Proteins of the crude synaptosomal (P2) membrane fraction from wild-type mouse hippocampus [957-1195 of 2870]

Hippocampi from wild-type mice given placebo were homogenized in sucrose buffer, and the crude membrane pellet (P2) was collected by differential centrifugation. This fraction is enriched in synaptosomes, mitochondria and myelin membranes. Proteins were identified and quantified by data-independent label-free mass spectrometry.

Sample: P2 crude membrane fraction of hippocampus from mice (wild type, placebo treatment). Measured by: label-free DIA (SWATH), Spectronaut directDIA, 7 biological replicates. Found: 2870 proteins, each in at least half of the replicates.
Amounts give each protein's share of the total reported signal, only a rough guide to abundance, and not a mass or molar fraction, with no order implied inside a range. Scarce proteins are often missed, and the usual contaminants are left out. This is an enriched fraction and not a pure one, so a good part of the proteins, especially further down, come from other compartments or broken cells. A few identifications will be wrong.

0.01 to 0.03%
Symbol,Accession,Description,Known location
Aars1,Q8BGQ7,"Alanine--tRNA ligase, cytoplasmic",cytoplasm and nucleus
Abcb8,Q9CXJ4,Mitochondrial potassium channel ATP-binding subunit,mitochondrion
Abhd10,Q6PE15,"Palmitoyl-protein thioesterase ABHD10, mitochondrial",mitochondrion
Abr,Q5SSL4,Active breakpoint cluster region-related protein,cell projection and dendritic spine
Acaa1a/Acaa1b,Q921H8,"3-ketoacyl-CoA thiolase A, peroxisomal",peroxisome
Acaa2,Q8BWT1,"3-ketoacyl-CoA thiolase, mitochondrial",mitochondrion
Acat2,Q8CAY6,"Acetyl-CoA acetyltransferase, cytosolic",cytoplasm and cytosol
Actn4,P57780,Alpha-actinin-4,nucleus and cytoplasm
Adgrl1,Q80TR1,Adhesion G protein-coupled receptor L1,cell membrane and cell projection
Adh5,P28474,Alcohol dehydrogenase class-3,cytoplasm
Agpat1,O35083,1-acyl-sn-glycerol-3-phosphate acyltransferase alpha,endoplasmic reticulum
Ahcy,P50247,Adenosylhomocysteinase,cytoplasm and melanosome
Ahcyl2,Q68FL4,Putative adenosylhomocysteinase 3,cytoplasm and microsome
Ahsa1,Q8BK64,Activator of 90 kDa heat shock protein ATPase homolog 1,cytoplasm and cytosol
Akap5,D3YVF0,A-kinase anchor protein 5,postsynaptic recycling endosome membrane and cell projection
Aldh1l1,Q8R0Y6,Cytosolic 10-formyltetrahydrofolate dehydrogenase,cytoplasm and cytosol
Alg2,Q9DBE8,"Alpha-1,3/1,6-mannosyltransferase ALG2",endoplasmic reticulum
Ampd2,Q9DBT5,AMP deaminase 2,
Ank1,Q02357,Ankyrin-1,cytoplasm and cytoskeleton
Ank2,Q8C8R3,Ankyrin-2,cytoplasm and cytoskeleton
Ap1g1,P22892,AP-1 complex subunit gamma-1,Golgi and cytoplasmic vesicle
Apmap,Q9D7N9,Adipocyte plasma membrane-associated protein,membrane
Arf5,P84084,ADP-ribosylation factor 5,Golgi and cytoplasm
Arhgef2,Q60875,Rho guanine nucleotide exchange factor 2,cytoplasm and cytoskeleton
Arl3,Q9WUL7,ADP-ribosylation factor-like protein 3,Golgi and cytoplasm
Asah1,Q9WV54,Acid ceramidase,lysosome and secreted
Astn1,Q61137,Astrotactin-1,cell membrane and perikaryon
Atad1,Q9D5T0,Outer mitochondrial transmembrane helix translocase,mitochondrion and peroxisome
Atp6v0c,P63082,V-type proton ATPase 16 kDa proteolipid subunit c,cytoplasmic vesicle and clathrin-coated vesicle membrane
Bag6,Q9Z1R2,Large proline-rich protein BAG6,cytoplasm and cytosol
Bcs1l,Q9CZP5,Mitochondrial chaperone BCS1,mitochondrion
Ca4,Q64444,Carbonic anhydrase 4,cell membrane
Camk1d,Q8BW96,Calcium/calmodulin-dependent protein kinase type 1D,cytoplasm and nucleus
Cbr3,Q8K354,Carbonyl reductase [NADPH] 3,cytoplasm
Cbr4,Q91VT4,3-oxoacyl-[acyl-carrier-protein] reductase,mitochondrion
Cdc37,Q61081,Hsp90 co-chaperone Cdc37,cytoplasm
Cdipt,Q8VDP6,CDP-diacylglycerol--inositol 3-phosphatidyltransferase,endoplasmic reticulum and cell membrane
Ckap5,A2AGT5,Cytoskeleton-associated protein 5,cytoplasm and cytoskeleton
Clybl,Q8R4N0,"Citramalyl-CoA lyase, mitochondrial",mitochondrion
Cntnap2,Q9CPW0,Contactin-associated protein-like 2,membrane and cell projection
Comtd1,Q8BIG7,Catechol O-methyltransferase domain-containing protein 1,membrane
Cops4,O88544,COP9 signalosome complex subunit 4,cytoplasm and nucleus
Coro1b,Q9WUM3,Coronin-1B,cytoplasm and cytoskeleton
Cox7a2,P48771,"Cytochrome c oxidase subunit 7A2, mitochondrial",mitochondrion
Cracdl,E9Q3M9,Capping protein inhibiting regulator of actin like,
Crk,Q64010,Adapter molecule crk,cytoplasm and cell membrane
Csnk2b,P67871,Casein kinase II subunit beta,nucleus
Cttnbp2,B9EJA2,Cortactin-binding protein 2,cytoplasm and cell cortex
Cul3,Q9JLV5,Cullin-3,nucleus and Golgi
D1Pas1/Ddx3x/Ddx3y,P16381,Putative ATP-dependent RNA helicase Pl10,
Dbi,P31786,Acyl-CoA-binding protein,endoplasmic reticulum and Golgi
Ddb1,Q3U1J4,DNA damage-binding protein 1,cytoplasm and nucleus
Dgkg,Q91WG7,Diacylglycerol kinase gamma,membrane and cytoplasm
Dhrs1,Q99L04,Dehydrogenase/reductase SDR family member 1,endoplasmic reticulum
Dlgap3,Q6PFD5,Disks large-associated protein 3,cell membrane and postsynaptic density
Dmtn,Q9WV69,Dematin,cytoplasm and cytosol
Echdc1,Q9D9V3,Ethylmalonyl-CoA decarboxylase,cytoplasm and cytosol
Ehd1,Q9WVK4,EH domain-containing protein 1,recycling endosome membrane and early endosome membrane
Eif4a1,P60843,Eukaryotic initiation factor 4A-I,cytoplasm and perinuclear region
Elmod1,Q3V1U8,ELMO domain-containing protein 1,
Epdr1,Q99M71,Mammalian ependymin-related protein 1,lysosome and secreted
Erlin2,Q8BFZ9,Erlin-2,endoplasmic reticulum
Fam136a,Q9CR98,Protein FAM136A,
Farsb,Q9WUA2,Phenylalanine--tRNA ligase beta subunit,cytoplasm
Fkbp3,Q62446,Peptidyl-prolyl cis-trans isomerase FKBP3,nucleus
Gabarapl2,P60521,Gamma-aminobutyric acid receptor-associated protein-like 2,cytoplasmic vesicle and autophagosome
Gabbr1,Q9WV18,Gamma-aminobutyric acid type B receptor subunit 1,cell membrane and postsynaptic cell membrane
Gars1,Q9CZD3,Glycine--tRNA ligase,cytoplasm and mitochondrion
Gas7,Q60780,Growth arrest-specific protein 7,cytoplasm
Gcdh,Q60759,"Glutaryl-CoA dehydrogenase, mitochondrial",mitochondrion
Get3,O54984,ATPase GET3,cytoplasm and endoplasmic reticulum
Gfm2,Q8R2Q4,"Ribosome-releasing factor 2, mitochondrial",mitochondrion
Gnl1,P36916,Guanine nucleotide-binding protein-like 1,
Gps1,Q99LD4,COP9 signalosome complex subunit 1,cytoplasm and nucleus
Grm5,Q3UVX5,Metabotropic glutamate receptor 5,cell membrane
Gsr,P47791,"Glutathione reductase, mitochondrial",mitochondrion and cytoplasm
Hibadh,Q99L13,"3-hydroxyisobutyrate dehydrogenase, mitochondrial",mitochondrion
Hint2,Q9D0S9,Adenosine 5'-monophosphoramidase HINT2,mitochondrion
Hpca,P84075,Neuron-specific calcium-binding protein hippocalcin,cytoplasm and cytosol
Hpcal1,P62748,Hippocalcin-like protein 1,membrane
Hsd17b8,P50171,(3R)-3-hydroxyacyl-CoA dehydrogenase,mitochondrion
Hsdl1,Q8BTX9,Inactive hydroxysteroid dehydrogenase-like protein 1,mitochondrion
Hyou1,Q9JKR6,Hypoxia up-regulated protein 1,endoplasmic reticulum
Itm2c,Q91VK4,Integral membrane protein 2C,lysosome and cell membrane
Itpa,Q9D892,Inosine triphosphate pyrophosphatase,cytoplasm
Itpka,Q8R071,Inositol-trisphosphate 3-kinase A,cytoplasm and cytoskeleton
Kcna1,P16388,Potassium voltage-gated channel subfamily A member 1,cell membrane and cell projection
Kcnq2,Q9Z351,Potassium voltage-gated channel subfamily KQT member 2,cell membrane
Kif5c,P28738,Kinesin heavy chain isoform 5C,cytoplasm and cytoskeleton
Kpnb1,P70168,Importin subunit beta-1,cytoplasm and nucleus
Lactb,Q9EP89,"Serine beta-lactamase-like protein LACTB, mitochondrial",mitochondrion
Lasp1,Q61792,LIM and SH3 domain protein 1,cytoplasm and cell cortex
Lin7b,O88951,Protein lin-7 homolog B,cell membrane and basolateral cell membrane
Lin7c,O88952,Protein lin-7 homolog C,cell membrane and basolateral cell membrane
Lrrc7,Q80TE7,Leucine-rich repeat-containing protein 7,cytoplasm and postsynaptic density
Lrrtm1,Q8K377,Leucine-rich repeat transmembrane neuronal protein 1,cell membrane and postsynaptic cell membrane
Ltn1,Q6A009,E3 ubiquitin-protein ligase listerin,cytoplasm and cytosol
Lypla2,Q9WTL7,Acyl-protein thioesterase 2,cytoplasm
M6pr,P24668,Cation-dependent mannose-6-phosphate receptor,lysosome
Map1a,Q9QYR6,Microtubule-associated protein 1A,cytoplasm and cytoskeleton
Mars1,Q68FL6,"Methionine--tRNA ligase, cytoplasmic",cytoplasm and cytosol
Mgst3,Q9CPU4,"Glutathione S-transferase 3, mitochondrial",mitochondrion
Mpst,Q99J99,3-mercaptopyruvate sulfurtransferase,cytoplasm and mitochondrion
Mrpl12,Q9DB15,Large ribosomal subunit protein bL12m,mitochondrion
Mrps9,Q9D7N3,Small ribosomal subunit protein uS9m,mitochondrion
Myadm,O35682,Myeloid-associated differentiation marker,membrane
Nap1l1,P28656,Nucleosome assembly protein 1-like 1,nucleus and cytoplasm
Naxd,Q9CZ42,ATP-dependent (S)-NAD(P)H-hydrate dehydratase,mitochondrion
Nckipsd,Q9ESJ4,NCK-interacting protein with SH3 domain,nucleus
Ncs1,Q8BNY6,Neuronal calcium sensor 1,Golgi and postsynaptic density
Nfu1,Q9QZ23,"NFU1 iron-sulfur cluster scaffold homolog, mitochondrial",mitochondrion and cytoplasm
Nomo1,Q6GQT9,BOS complex subunit NOMO1,endoplasmic reticulum
Nudt3,Q9JI46,Diphosphoinositol polyphosphate phosphohydrolase 1,cytoplasm and nucleus
Ociad2,Q9D8W7,OCIA domain-containing protein 2,endosome and mitochondrion
Olfm1,O88998,Noelin,secreted and synapse
Pa2g4,P50580,Proliferation-associated protein 2G4,cytoplasm and nucleus
Pak1,O88643,Serine/threonine-protein kinase PAK 1,cytoplasm and cell junction
Pcyox1,Q9CQF9,Prenylcysteine oxidase 1,lysosome
Pdcd6ip,Q9WU78,Programmed cell death 6-interacting protein,cytoplasm and cytosol
Pde1a,Q61481,"Dual specificity calcium/calmodulin-dependent 3',5'-cyclic nucleotide phosphodiesterase 1A",cell projection and cilium
Pdk1,Q8BFP9,"[Pyruvate dehydrogenase (acetyl-transferring)] kinase isozyme 1, mitochondrial",mitochondrion
Pea15,Q62048,Astrocytic phosphoprotein PEA-15,cytoplasm
Phyhipl,Q8BGT8,Phytanoyl-CoA hydroxylase-interacting protein-like,
Pip4k2c,Q91XU3,Phosphatidylinositol 5-phosphate 4-kinase type-2 gamma,endoplasmic reticulum and cytoplasm
Ppa2,Q91VM9,"Inorganic pyrophosphatase 2, mitochondrial",mitochondrion
Ppp2r5c,Q60996,Serine/threonine-protein phosphatase 2A 56 kDa regulatory subunit gamma isoform,nucleus and chromosome
Prnp,P04925,Major prion protein,cell membrane and Golgi
Prrc2c,Q3TLH4,Protein PRRC2C,cytoplasm and stress granule
Psma3,O70435,Proteasome subunit alpha type-3,cytoplasm and nucleus
Psma6,Q9QUM9,Proteasome subunit alpha type-6,cytoplasm and nucleus
Psmb7,P70195,Proteasome subunit beta type-7,cytoplasm and nucleus
Psmc5,P62196,26S proteasome regulatory subunit 8,cytoplasm and nucleus
Psmd4,O35226,26S proteasome non-ATPase regulatory subunit 4,
Psmd8,Q9CX56,26S proteasome non-ATPase regulatory subunit 8,
Pspc1,Q8R326,Paraspeckle component 1,nucleus and nucleolus
Ptprd,Q64487,Receptor-type tyrosine-protein phosphatase delta,membrane
Ptpre,P49446,Receptor-type tyrosine-protein phosphatase epsilon,cell membrane and cytoplasm
Ptprz1,B9EKR1,Receptor-type tyrosine-protein phosphatase zeta,cell membrane and secreted
Pycr2,Q922Q4,Pyrroline-5-carboxylate reductase 2,cytoplasm and mitochondrion
Rab23,P35288,Ras-related protein Rab-23,cell membrane and cytoplasm
Rab4b,Q91ZR1,Ras-related protein Rab-4B,cell membrane and early endosome membrane
Rad23b,P54728,UV excision repair protein RAD23 homolog B,nucleus and cytoplasm
Rasgrp2,Q9QUG9,RAS guanyl-releasing protein 2,cytoplasm and cytosol
Rgs7bp,Q8BQP9,Regulator of G-protein signaling 7-binding protein,nucleus and cytoplasm
Rhog,P84096,Rho-related GTP-binding protein RhoG,cell membrane
Rph3a,P47708,Rabphilin-3A,cytoplasmic vesicle and secretory vesicle
Rpl23,P62830,Large ribosomal subunit protein uL14,cytoplasm
Rpl32,P62911,Large ribosomal subunit protein eL32,cytoplasm
Rpl9,P51410,Large ribosomal subunit protein uL6,cytoplasm
Rps11,P62281,Small ribosomal subunit protein uS17,cytoplasm and nucleus
Rps15a,P62245,Small ribosomal subunit protein uS8,cytoplasm and nucleus
Sacm1l,Q9EP69,Phosphatidylinositol-3-phosphatase SAC1,endoplasmic reticulum and Golgi
Scai,Q8C8N2,Protein SCAI,membrane and nucleus
Scn3b,Q8BHK2,Sodium channel regulatory subunit beta-3,cell membrane
Scp2,P32020,Sterol carrier protein 2,cytoplasm and peroxisome
Scrn1,Q9CZC8,Secernin-1,cytoplasm
Sdcbp,O08992,Syntenin-1,cell junction and focal adhesion
Septin4,P28661,Septin-4,cytoplasm and cell projection
Shisa6,Q3UH99,Protein shisa-6,postsynaptic density membrane
Shisa7,Q8C3Q5,Protein shisa-7,postsynaptic density membrane
Slc12a9,Q99MR3,Solute carrier family 12 member 9,cell membrane and lysosome
Slc14a1,Q8VHL0,Urea transporter 1,cell membrane and basolateral cell membrane
Slc25a18,Q9DB41,Mitochondrial glutamate carrier 2,mitochondrion
Slc25a20,Q9Z2Z6,Mitochondrial carnitine/acylcarnitine carrier protein,mitochondrion
Slc39a10,Q6P5F6,Zinc transporter ZIP10,cell membrane and apical cell membrane
Slc6a7,Q6PGE7,Sodium-dependent proline transporter,synaptic cell membrane
Slc7a14,Q8BXR1,Solute carrier family 7 member 14,lysosome
Sptbn1,Q62261,"Spectrin beta chain, non-erythrocytic 1",cytoplasm and cytoskeleton
Srgap3,Q812A2,SLIT-ROBO Rho GTPase-activating protein 3,
Srr,Q9QZX7,Serine racemase,
Stmn1,P54227,Stathmin,cytoplasm and cytoskeleton
Stxbp5,Q8K400,Syntaxin-binding protein 5,cytoplasm and cell membrane
Stxbp6,Q8R3T5,Syntaxin-binding protein 6,cytoplasm and membrane
Syne1,Q6ZWR6,Nesprin-1,nucleus and cytoplasm
Syt12,Q920N7,Synaptotagmin-12,cytoplasmic vesicle and secretory vesicle
Syt3,O35681,Synaptotagmin-3,cell membrane and cytoplasmic vesicle
Tecr,Q9CY27,Very-long-chain enoyl-CoA reductase,endoplasmic reticulum
Timm44,O35857,Mitochondrial import inner membrane translocase subunit TIM44,mitochondrion
Tmx3,Q8BXZ1,Protein disulfide-isomerase TMX3,endoplasmic reticulum
Tnr,Q8BYI9,Tenascin-R,secreted and extracellular space
Tollip,Q9QZ06,Toll-interacting protein,cytoplasm and endosome
Tomm22,Q9CPQ3,Mitochondrial import receptor subunit TOM22 homolog,mitochondrion
Tomm40l,Q9CZR3,Mitochondrial import receptor subunit TOM40B,mitochondrion
Tsfm,Q9CZR8,"Elongation factor Ts, mitochondrial",mitochondrion
Twf1,Q91YR1,Twinfilin-1,cytoplasm and cytoskeleton
Ube2d2/Ube2d3/Ube2d2b,P62838,Ubiquitin-conjugating enzyme E2 D2,
Upf1,Q9EPU0,Regulator of nonsense transcripts 1,cytoplasm and p-body
Uqcr10,Q8R1I1,Cytochrome b-c1 complex subunit 9,mitochondrion
Vps26a,P40336,Vacuolar protein sorting-associated protein 26A,cytoplasm and endosome membrane
Vps45,P97390,Vacuolar protein sorting-associated protein 45,Golgi and endosome membrane
Wasf3,Q8VHI6,Actin-binding protein WASF3,cytoplasm and cytoskeleton

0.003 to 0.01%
Gene name,Accession,Description,Known location
Adam11,Q9R1V4,Disintegrin and metalloproteinase domain-containing protein 11,presynaptic cell membrane and perikaryon
Arf6,P62331,ADP-ribosylation factor 6,cytoplasm and cytosol
Arhgap44,Q5SSM3,Rho GTPase-activating protein 44,cell projection and dendritic spine
C2cd2l,Q80X80,Phospholipid transfer protein C2CD2L,endoplasmic reticulum and cell membrane
Cachd1,Q6PDJ1,VWFA and cache domain-containing protein 1,membrane
Cdk5,P49615,Cyclin-dependent kinase 5,nucleus and cytoplasm
Chmp4b,Q9D8B3,Charged multivesicular body protein 4b,cytoplasm and cytosol
Cnr1,P47746,Cannabinoid receptor 1,cell membrane and mitochondrion
Cops2,P61202,COP9 signalosome complex subunit 2,cytoplasm and nucleus
Coq6,Q8R1S0,"Ubiquinone biosynthesis monooxygenase COQ6, mitochondrial",mitochondrion and Golgi
Cpne1,Q8C166,Copine-1,nucleus and cytoplasm
Csnk1d,Q9DC28,Casein kinase I isoform delta,cytoplasm and nucleus
Dbt,P53395,"Lipoamide acyltransferase component of branched-chain alpha-keto acid dehydrogenase complex, mitochondrial",mitochondrion
Dctn1,O08788,Dynactin subunit 1,cytoplasm and cytoskeleton
Ddx19a,Q61655,ATP-dependent RNA helicase DDX19A,cytoplasm and nucleus
Dync1li2,Q6PDL0,Cytoplasmic dynein 1 light intermediate chain 2,cytoplasm and cytoskeleton
Elob,P62869,Elongin-B,nucleus
Eml6,Q5SQM0,Echinoderm microtubule-associated protein-like 6,cytoplasm and cytoskeleton
F3,P20352,Tissue factor,membrane
Fig4,Q91WF7,Polyphosphoinositide phosphatase,endosome membrane
Gpr37,Q9QY42,Prosaposin receptor GPR37,cell projection and dendrite
Hnrnpu,Q8VEK3,Heterogeneous nuclear ribonucleoprotein U,nucleus and chromosome
Hsd17b11,Q9EQ06,Estradiol 17-beta-dehydrogenase 11,endoplasmic reticulum and lipid droplet
Kiaa0513,Q8R0A7,Uncharacterized protein KIAA0513,
Lrp1,Q91ZX7,Prolow-density lipoprotein receptor-related protein 1,cell membrane and membrane
Lrrc4b,P0C192,Leucine-rich repeat-containing protein 4B,membrane and presynaptic cell membrane
Map1s,Q8C052,Microtubule-associated protein 1S,nucleus and cytoplasm
Map2k1,P31938,Dual specificity mitogen-activated protein kinase kinase 1,cytoplasm and cytoskeleton
Matr3,Q8K310,Matrin-3,nucleus
Mtcl3,Q6NZL0,Microtubule cross-linking factor 3,membrane
Nutf2,P61971,Nuclear transport factor 2,cytoplasm and cytosol
Pgam5,Q8BX10,"Serine/threonine-protein phosphatase PGAM5, mitochondrial",mitochondrion
Pmpca,Q9DC61,Mitochondrial-processing peptidase subunit alpha,mitochondrion
Ppm1h,Q3UYC0,Protein phosphatase 1H,nucleus and cytoplasm
Ppp1r9b,Q6R891,Neurabin-2,cytoplasm and cytoskeleton
Prickle2,Q80Y24,Prickle-like protein 2,nucleus
Prodh,Q9WU79,"Proline dehydrogenase 1, mitochondrial",mitochondrion
Ptpn11,P35235,Tyrosine-protein phosphatase non-receptor type 11,cytoplasm
Rps7,P62082,Small ribosomal subunit protein eS7,cytoplasm and cytoskeleton
Sco2,Q8VCL2,"Protein SCO2 homolog, mitochondrial",mitochondrion
Sgta,Q8BJU0,Small glutamine-rich tetratricopeptide repeat-containing protein alpha,cytoplasm and nucleus
Shank2,Q80Z38,SH3 and multiple ankyrin repeat domains protein 2,apical cell membrane and cytoplasm
Slc16a1,P53986,Monocarboxylate transporter 1,cell membrane and basolateral cell membrane
Slc25a27,Q9D6D0,Mitochondrial uncoupling protein 4,mitochondrion and cell projection
Smap2,Q7TN29,Stromal membrane-associated protein 2,cytoplasm
Snta1,Q61234,Alpha-1-syntrophin,cell membrane and sarcolemma
Txnl1,Q8CDN6,Thioredoxin-like protein 1,cytoplasm and nucleus
Vps26b,Q8C0E2,Vacuolar protein sorting-associated protein 26B,cytoplasm and membrane